== Akkermansia muciniphila leuC 3-isopropylmalate dehydratase large subunit ==

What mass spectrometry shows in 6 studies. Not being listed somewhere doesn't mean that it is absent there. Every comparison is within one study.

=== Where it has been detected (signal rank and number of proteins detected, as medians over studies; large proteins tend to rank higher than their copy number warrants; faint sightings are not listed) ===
  cultured cells: rank 250 of 1400 (5 studies, 210 to 600)

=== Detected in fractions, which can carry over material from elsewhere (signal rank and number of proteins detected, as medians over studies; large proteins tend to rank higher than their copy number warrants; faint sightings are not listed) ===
  cultured cells, EV-free supernatant: rank 130 of 1000 (1 study)

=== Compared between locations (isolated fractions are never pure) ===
  extracellular vesicles vs EV-free supernatant, in secreted fractions of Akkermansia muciniphila culture medium: 15x lower (n=3)